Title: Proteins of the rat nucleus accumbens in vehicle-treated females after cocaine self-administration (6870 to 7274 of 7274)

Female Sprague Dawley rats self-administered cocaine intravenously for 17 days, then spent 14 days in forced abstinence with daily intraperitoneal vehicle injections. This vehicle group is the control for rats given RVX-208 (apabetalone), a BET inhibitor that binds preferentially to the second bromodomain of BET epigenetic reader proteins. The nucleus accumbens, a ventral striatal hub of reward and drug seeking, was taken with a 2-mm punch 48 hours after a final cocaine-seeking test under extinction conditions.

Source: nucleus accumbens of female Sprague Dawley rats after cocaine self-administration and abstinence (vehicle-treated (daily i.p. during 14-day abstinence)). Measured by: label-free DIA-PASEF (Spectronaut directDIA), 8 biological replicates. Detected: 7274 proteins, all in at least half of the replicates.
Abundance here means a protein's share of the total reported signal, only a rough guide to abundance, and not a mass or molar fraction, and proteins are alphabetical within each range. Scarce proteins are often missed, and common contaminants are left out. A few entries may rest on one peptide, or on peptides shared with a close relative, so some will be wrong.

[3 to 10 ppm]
Gene name,Name
A2m,Alpha-2-macroglobulin
Abcc10,ATP binding cassette subfamily C member 10
Abcd1,ATP-binding cassette sub-family D member 1
Abhd5,1-acylglycerol-3-phosphate O-acyltransferase ABHD5
Abt1,Activator of basal transcription 1
Acacb,acetyl-CoA carboxylase
Acad11,Acyl-CoA dehydrogenase family member 11
Adap2,Arf-GAP with dual PH domain-containing protein 2
Afap1,Actin filament-associated protein 1
Afap1l2,Actin filament associated protein 1-like 2
Ahdc1,"AT hook, DNA binding motif, containing 1"
Ahsa2,Activator of HSP90 ATPase homolog 2
Alg3,"Dol-P-Man:Man(5)GlcNAc(2)-PP-Dol alpha-1,3-mannosyltransferase"
Alkbh5,RNA demethylase ALKBH5
Amigo2,Adhesion molecule with Ig like domain 2
Ankrd27,Ankyrin repeat domain 27
Ap4e1,AP-4 complex subunit epsilon
Ap4s1,AP complex subunit sigma
Ap5z1,Adaptor related protein complex 5 subunit zeta 1
Apold1,Apolipoprotein L domain-containing protein 1
Arl10,ADP-ribosylation factor like GTPase 10
Asb6,Ankyrin repeat and SOCS box-containing 6
Atp10b,Phospholipid-transporting ATPase
Atp2a3,Sarcoplasmic/endoplasmic reticulum calcium ATPase 3
B3galnt1,"UDP-GalNAc:beta-1,3-N-acetylgalactosaminyltransferase 1"
B3gnt2,Hexosyltransferase
Bap1,Ubiquitin carboxyl-terminal hydrolase BAP1
Bbs4,Bardet-Biedl syndrome 4
Bcar3,Breast cancer anti-estrogen resistance protein 3 homolog
Bccip,BRCA2 and CDKN1A interacting protein
Bcl7b,BAF chromatin remodeling complex subunit BCL7B
Bet1l,BET1-like protein
Bmi1,Polycomb complex protein BMI-1
Bok,Bcl-2-related ovarian killer protein
Bop1,Ribosome biogenesis protein BOP1
Brap,BRCA1 associated protein
Brat1,BRCA1-associated ATM activator 1
Btbd9,BTB/POZ domain-containing protein 9
C4bpa,C4b-binding protein alpha chain
C8h3orf18,Similar to RIKEN cDNA 6430571L13 gene
Cables1,Cdk5 and Abl enzyme substrate 1
Cacna1i,Voltage-dependent T-type calcium channel subunit alpha-1I
Camk1g,Calcium/calmodulin-dependent protein kinase type 1G
Cand2,Cullin-associated NEDD8-dissociated protein 2
Car11,Carbonic anhydrase-related protein 11
Carnmt1,Carnosine N-methyltransferase
Casp7,Caspase 7
Ccnl1,Cyclin-L1
Cd63,CD63 antigen
Cdan1,Codanin 1
Cep97,Centrosomal protein 97
Cers4,Ceramide synthase 4
Cers6,Ceramide synthase 6
Chd8,Chromodomain-helicase-DNA-binding protein 8
Chic2,Cysteine-rich hydrophobic domain 2
Chrm2,Muscarinic acetylcholine receptor M2
Chrm3,Muscarinic acetylcholine receptor M3
Ciao2b,Cytosolic iron-sulfur assembly component 2B
Clic6,Chloride intracellular channel protein 6
Clip4,CAP-Gly domain-containing linker protein 4
Cmc2,COX assembly mitochondrial protein
Cmtr1,Cap-specific mRNA (nucleoside-2'-O-)-methyltransferase 1
Cnep1r1,Nuclear envelope phosphatase-regulatory subunit 1
Cntn6,Contactin-6
Cox18,Cytochrome c oxidase assembly factor COX18
Crybg3,Crystallin beta-gamma domain containing 3
Csnk1a1,non-specific serine/threonine protein kinase
Cstf2t,"Cleavage stimulation factor subunit 2, tau variant"
Ctc1,CST complex subunit CTC1
Ctcf,Transcriptional repressor CTCF
Cwf19l2,CWF19 like cell cycle control factor 2
Dbr1,Debranching RNA lariats 1
Dcbld2,"Discoidin, CUB and LCCL domain-containing protein 2"
Dcp1b,5'-(N(7)-methylguanosine 5'-triphospho)-[mRNA] hydrolase
Dcun1d2,DCN1-like protein
Ddx47,RNA helicase
Ddx50,RNA helicase
Ddx59,Probable ATP-dependent RNA helicase DDX59
Dgcr2,DiGeorge syndrome critical region gene 2
Dhx16,RNA helicase
Dhx38,RNA helicase
Dhx40,Probable ATP-dependent RNA helicase DHX40
Dhx8,RNA helicase
Dlg5,Discs large MAGUK scaffold protein 5
Dlk1,Protein delta homolog 1
Dnajc28,DnaJ heat shock protein family (Hsp40) member C28
Dnmbp,Dynamin-binding protein
Dohh,Deoxyhypusine hydroxylase
Dolk,dolichol kinase
Dpagt1,UDP-N-acetylglucosamine--dolichyl-phosphate N-acetylglucosaminephosphotransferase
Dpy30,Protein dpy-30 homolog
Drp2,Dystrophin-related protein 2
Dusp19,Dual specificity phosphatase 19
Dync2h1,Cytoplasmic dynein 2 heavy chain 1
Dync2li1,Cytoplasmic dynein 2 light intermediate chain 1
Dynll1,"Dynein light chain 1, cytoplasmic"
E2f3,E2F transcription factor 3
E2f4,E2F transcription factor 4
Efemp1,EGF-containing fibulin-like extracellular matrix protein 1
Egr3,Early growth response protein 3
Eif2ak4,eIF-2-alpha kinase GCN2
Eif4ebp2,Eukaryotic translation initiation factor 4E binding protein 2
Elovl1,Elongation of very long chain fatty acids protein
Elovl2,Elongation of very long chain fatty acids protein 2
Emilin1,Elastin microfibril interfacer 1
ENSRNOG00000063280,Small ribosomal subunit protein uS5 C-terminal domain-containing protein
ENSRNOG00000067083,60S ribosomal protein L37a
ENSRNOG00000069396,Non-selective voltage-gated ion channel VDAC1
ENSRNOG00000070657,SAYSvFN domain-containing protein
Ercc2,DNA 5'-3' helicase
Fam124a,Family with sequence similarity 124 member A
Fbn1,Fibrillin 1
Fbxo27,F-box protein 27
Fem1b,Protein fem-1 homolog B
Fhl3,Four and a half LIM domains 3
Fig4,FIG4 phosphoinositide 5-phosphatase
Fkbp9,Peptidyl-prolyl cis-trans isomerase FKBP9
Flrt2,Leucine-rich repeat transmembrane protein FLRT2
Foxj3,Forkhead box J3
Foxk2,Forkhead box K2
Frk,Tyrosine-protein kinase FRK
Frmd8,FERM domain-containing protein 8
Frmpd3,FERM and PDZ domain containing 3
Frs2,Fibroblast growth factor receptor substrate 2
Gadd45gip1,Large ribosomal subunit protein mL64
Galnt17,Polypeptide N-acetylgalactosaminyltransferase
Glra2,Glycine receptor subunit alpha-2
Gnat2,G protein subunit alpha transducin 2
Gnl3,Guanine nucleotide-binding protein-like 3
Gpnmb,Transmembrane glycoprotein NMB
Gpr165,G protein-coupled receptor 165
Gramd1a,Protein Aster-A
Grin2d,"Glutamate receptor ionotropic, NMDA 2D"
Grwd1,Glutamate-rich WD repeat-containing protein 1
Gskip,GSK3B-interacting protein
Gstt1,Glutathione S-transferase theta-1
Gtdc1,tRNA-queuosine alpha-mannosyltransferase
Gtf3c3,General transcription factor IIIC subunit 3
Gypa,Glycophorin-A
Gypc,Glycophorin-C
Higd1c,"HIG1 hypoxia inducible domain family, member 1C"
Hsd3b7,3 beta-hydroxysteroid dehydrogenase type 7
Htr2a,5-hydroxytryptamine receptor 2A
Htra1,Serine protease HTRA1
Icmt,Protein-S-isoprenylcysteine O-methyltransferase
Idnk,Probable gluconokinase
Ifi35,Interferon-induced protein 35
Ifnar2,Interferon alpha and beta receptor subunit 2
Ift140,Intraflagellar transport 140
Ift57,Intraflagellar transport protein 57 homolog
Ighmbp2,DNA-binding protein SMUBP-2
Igsf11,Immunoglobulin superfamily member 11
Immp2l,Inner mitochondrial membrane peptidase subunit 2
Ino80c,INO80 complex subunit C
Inpp4b,"Type II inositol 3,4-bisphosphate 4-phosphatase"
Inppl1,"Phosphatidylinositol 3,4,5-trisphosphate 5-phosphatase 2"
Insyn2a,Inhibitory synaptic factor 2A
Ints6l,Integrator complex subunit 6 like
Ints7,Integrator complex subunit 7
Itgb2,Integrin subunit beta 2
Itgb3,Integrin beta-3
Itgb6,Integrin beta-6
Itpkb,Inositol-trisphosphate 3-kinase B
Jkamp,JNK1/MAPK8-associated membrane protein
Jtb,Protein JTB
Kank2,KN motif and ankyrin repeat domain-containing protein 2
Kcnc2,Voltage-gated potassium channel KCNC2
Kcnh2,Voltage-gated inwardly rectifying potassium channel KCNH2
Kcnk2,Potassium channel subfamily K member 2
Kcnv1,Potassium voltage-gated channel subfamily V member 1
Kndc1,Kinase non-catalytic C-lobe domain containing 1
Lgi4,"Leucine-rich repeat LGI family, member 4"
Lgmn,Legumain
Lig4,DNA ligase
Lmbr1,Limb development membrane protein 1
LOC100911361,Heterogeneous nuclear ribonucleoprotein A3-like
LOC102552318,Actin-like
Lpin1,phosphatidate phosphatase
Lrrc41,Leucine-rich repeat-containing protein 41
Lrrc56,Leucine-rich repeat-containing protein 56
Man2b2,Ab2-450
Map2k3,mitogen-activated protein kinase kinase
Mapkap1,Target of rapamycin complex 2 subunit MAPKAP1
Mast2,non-specific serine/threonine protein kinase
Mbd1,Methyl-CpG binding domain protein 1
Mdm1,Nuclear protein MDM1
Med20,Mediator of RNA polymerase II transcription subunit 20
Med23,Mediator of RNA polymerase II transcription subunit 23
Mfap3l,Microfibrillar-associated protein 3-like
Mfap4,Microfibril associated protein 4
Mief2,Mitochondrial elongation factor 2
Mier1,Mesoderm induction early response protein 1
Mif4gd,MIF4G domain-containing protein
Mindy4,Ubiquitin carboxyl-terminal hydrolase MINDY
Moap1,Modulator of apoptosis 1
Mocs1,Molybdenum cofactor synthesis 1
Mrps14,Mitochondrial ribosomal protein S14
Msh2,DNA mismatch repair protein
Msl1,MSL complex subunit 1
Mthfsd,Methenyltetrahydrofolate synthase domain-containing protein
Mto1,"Protein MTO1 homolog, mitochondrial"
Naa80,"N(alpha)-acetyltransferase 80, NatH catalytic subunit"
Nell1,Protein kinase C-binding protein NELL1
Ninj1,Ninjurin-1
Nmbr,Neuromedin-B receptor
Notch1,Neurogenic locus notch homolog protein 1
Npc1,NPC intracellular cholesterol transporter 1
Nr2f6/Nr2f2,Nuclear receptor subfamily 2 group F member 6
Nradd,Death domain-containing membrane protein NRADD
Nts,Neurotensin/neuromedin N
Ogn,Mimecan
Or9s18,Olfactory receptor
Ormdl2,ORM1-like protein
Osbpl7,Oxysterol-binding protein
P80349,Fuctinin-3
Paat,ATPase PAAT
Pamr1,Inactive serine protease PAMR1
Paqr8,Progestin and adipoQ receptor family member 8
Parp3,Poly [ADP-ribose] polymerase
Pbx1,PBX homeobox 1
Pbx3,PBX homeobox 3
Pdcd11,Programmed cell death 11
Pdcd2,Programmed cell death protein 2
Pes1,Pescadillo homolog
Pex1,Peroxisomal ATPase PEX1
Pex16,Peroxisomal membrane protein PEX16
Phc3,Polyhomeotic homolog 3
Pih1d1,PIH1 domain-containing protein 1
Plekhf1,Pleckstrin homology domain-containing family F member 1
Polr1d-ps1,"RNA polymerase I and III subunit D, pseudogene 1"
Polr2m,DNA-directed RNA polymerase II subunit GRINL1A
Pop1,"POP1 homolog, ribonuclease P/MRP subunit"
Ppp1r3d,"Protein phosphatase 1, regulatory subunit 3D"
Prcc,Proline rich mitotic checkpoint control factor
Prdm4,PR domain zinc finger protein 4
Prorp,Mitochondrial ribonuclease P catalytic subunit
Prr3,Proline-rich protein 3
Prrc2b,Proline-rich coiled-coil 2B
Psip1,PC4 and SFRS1-interacting protein
Ptbp3,Polypyrimidine tract-binding protein 3
Ptov1,Prostate tumor-overexpressed gene 1 protein homolog
Ptpn14,Tyrosine-protein phosphatase non-receptor type
Ptpru,protein-tyrosine-phosphatase
Pum3,Pumilio homolog 3
Pwp2,"PWP2, small subunit processome component"
Pxn,Paxillin
Pygo2,Pygopus family PHD finger 2
Rab36,"RAB36, member RAS oncogene family"
Rab40c,"Rab40c, member RAS oncogene family"
Rassf8,Ras association domain family member 8
Rbbp5,"RB binding protein 5, histone lysine methyltransferase complex subunit"
Rbm33,RNA binding motif protein 33
Recql,ATP-dependent DNA helicase Q1
Rfc3,Replication factor C subunit 3
Rfx5,Regulatory factor X5
Rhbdd3,Rhomboid domain-containing protein 3
Ric1,Protein RIC1 homolog
Rit1,Ras-like without CAAX 1
Rnf150,Ring finger protein 150
Rnf167,E3 ubiquitin-protein ligase RNF167
Rnf17,Ring finger protein 17
Rpl7l1,Ribosomal protein L7-like 1
Rpl9-ps20,Large ribosomal subunit protein uL6
Rpp25l,Ribonuclease P/MRP subunit p25 like
Rpp30,Ribonuclease P/MRP subunit p30
Rrn3,"RRN3 homolog, RNA polymerase I transcription factor"
Rrp12,Ribosomal RNA processing 12
Rsph4a,Radial spoke head component 4A
Rsrc2,Arginine/serine-rich coiled-coil protein 2
Rybp,RING1 and YY1 binding protein
Saal1,Serum amyloid A-like 1
Samd1,Sterile alpha motif domain containing 1
Samd9l,Sterile alpha motif domain containing 9-like
Sbspon,"Somatomedin B and thrombospondin, type 1 domain containing"
Scrg1,Scrapie-responsive protein 1
Sec61gl2,Protein transport protein Sec61 subunit gamma
Senp7,Sentrin-specific protease 7
Serpinb1b,"Serine (or cysteine) peptidase inhibitor, clade B, member 1b"
Sgcz,Sarcoglycan zeta
Sh3glb2,Endophilin-B2
Sh3rf1,E3 ubiquitin-protein ligase SH3RF1
Sh3rf3,RING-type E3 ubiquitin transferase
Shisa6,Shisa family member 6
Sil1,Nucleotide exchange factor SIL1
Slc19a1,Reduced folate transporter
Slc1a5,Neutral amino acid transporter B(0)
Slc22a4,Solute carrier family 22 member 4
Slc25a28,Solute carrier family 25 member 28
Slc25a35,"Solute carrier family 25, member 35"
Slc31a1,High affinity copper uptake protein 1
Slc38a2,Sodium-coupled neutral amino acid symporter 2
Slc41a3,Solute carrier family 41 member 3
Slc7a6os,Probable RNA polymerase II nuclear localization protein SLC7A6OS
Smg9,Nonsense-mediated mRNA decay factor SMG9
Smim11,Small integral membrane protein 11
Smpx,Small muscular protein
Smug1,Single-strand selective monofunctional uracil-DNA glycosylase
Snx29,Sorting nexin 29
Sowahc,Sosondowah ankyrin repeat domain family member C
Sp2,Sp2 protein
Sp3,Sp3 transcription factor
Sp4,Sp4 transcription factor
Spa17,Sperm surface protein Sp17
Spire2,Spire-type actin nucleation factor 2
Stag2,Cohesin subunit SA
Stard13,StAR-related lipid transfer domain containing 13
Stom,Stomatin
Strada,STE20-related kinase adapter protein alpha
Supt7l,"SPT7 like, STAGA complex subunit gamma"
Sympk,Symplekin scaffold protein
Syngr2,Synaptogyrin-2
Szrd1,SUZ RNA-binding domain-containing
Taf5,TATA-box binding protein associated factor 5
Taf6,Transcription initiation factor TFIID subunit 6
Taf9/Taf9b,Transcription initiation factor TFIID subunit 9
Tapbp,Tapasin
Tbc1d14,TBC1 domain family member 14
Tbc1d25,"TBC1 domain family, member 25"
Tcn2,Transcobalamin-2
Tcof1,Treacle ribosome biogenesis factor 1
Tdrd3,Tudor domain-containing protein 3
Tefm,"Transcription elongation factor, mitochondrial"
Tepsin,AP-4 complex accessory subunit Tepsin
Terf2ip,Telomeric repeat-binding factor 2-interacting protein 1
Thoc5,THO complex subunit 5 homolog
Thumpd3,THUMP domain containing 3
Tm2d3,TM2 domain-containing protein 3
Tmbim1,Transmembrane BAX inhibitor motif containing 1
Tmed1,Transmembrane emp24 domain-containing protein 1
Tmem127,Transmembrane protein 127
Tmem151a,Transmembrane protein 151A
Tmem209,Transmembrane protein 209
Tmem51,Transmembrane protein 51
Tmem62,Transmembrane protein 62
Tmppe,Transmembrane protein with metallophosphoesterase domain
Tmtc1,dolichyl-phosphate-mannose--protein mannosyltransferase
Tomm5,Translocase of outer mitochondrial membrane 5
Top3b,DNA topoisomerase
Tox2,TOX high mobility group box family member 2
Tpk1,Thiamin pyrophosphokinase 1
Triap1,TP53 regulated inhibitor of apoptosis 1
Trrap,Transformation/transcription domain-associated protein
Tsen34,tRNA-splicing endonuclease subunit Sen34
Ttc27,Tetratricopeptide repeat protein 27
Tti1,TELO2 interacting protein 1
Tti2,TELO2-interacting protein 2
Txndc16,Thioredoxin domain containing 16
Ube1y1,E1 ubiquitin-activating enzyme
Ulk2,non-specific serine/threonine protein kinase
Unc79,"Unc-79 homolog, NALCN channel complex subunit"
Unkl,Unk like zinc finger
Usp38,ubiquitinyl hydrolase 1
Usp45,Ubiquitin carboxyl-terminal hydrolase
Vash1,Vasohibin 1
Vma12,Vacuolar ATPase assembly protein VMA12
Vom2r58,"Vomeronasal 2 receptor, 58"
Vps9d1,VPS9 domain containing 1
Wdr46,WD repeat domain 46
Wipf1,WAS/WASL-interacting protein family member 1
Yaf2,YY1 associated factor 2
Yeats4,YEATS domain containing 4
Yipf2,Protein YIPF2
Yipf5,Protein YIPF5
Zbtb20,Zinc finger and BTB domain containing 20
Zbtb47,Zinc finger and BTB domain containing 47
Zc3h13,Zinc finger CCCH type containing 13
Zfp511,Zinc finger protein 511
Zfyve27,Protrudin
Zfyve9,Zinc finger FYVE domain-containing protein
Zhx1,Zinc fingers and homeoboxes protein 1
Zmynd8,"Zinc finger, MYND-type containing 8"
Znf148,Zinc finger protein 148

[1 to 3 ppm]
Gene,Protein name
Alg13,UDP-N-acetylglucosamine transferase subunit ALG13
Ankrd33b,Ankyrin repeat domain 33B
Atg4d,Cysteine protease
Cacna1f,Voltage-dependent L-type calcium channel subunit alpha
Casc3,Protein CASC3
Ctif,Cap binding complex dependent translation initiation factor
Cyb561,Transmembrane ascorbate-dependent reductase CYB561
Cyp4f5,Cytochrome P450 4F5
Dusp10,Dual specificity phosphatase 10
Efna5,Ephrin-A5
ENSRNOG00000064986,Kinesin motor domain-containing protein
Esrrb/Esrra,Steroid hormone receptor ERR2
Fmn1,Formin 1
Got2-ps6,Aspartate aminotransferase
Ints10,Integrator complex subunit 10
Irf6,Interferon regulatory factor 6
Kbtbd7,Kelch repeat and BTB domain containing 7
Ldb3,LIM domain binding 3
Magee2,MAGE family member E2
Mcc,MCC regulator of WNT signaling pathway
Ppdpf,Pancreatic progenitor cell differentiation and proliferation factor
Psmd10,26S proteasome non-ATPase regulatory subunit 10
Rnaseh2a,Ribonuclease H2 subunit A
Scyl3,SCY1 like pseudokinase 3
Sema3e,Semaphorin 3E
Slc36a4,Solute carrier family 36 member 4
Ssh1,protein-serine/threonine phosphatase
Ttc4,Tetratricopeptide repeat domain 4
Vopp1,WW domain binding protein VOPP1
Zfp362,Zinc finger protein 362
Zfp800,Zinc finger protein 800

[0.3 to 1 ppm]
Symbol,Protein name
Magoh,Protein mago nashi homolog
Pacrg,Parkin coregulated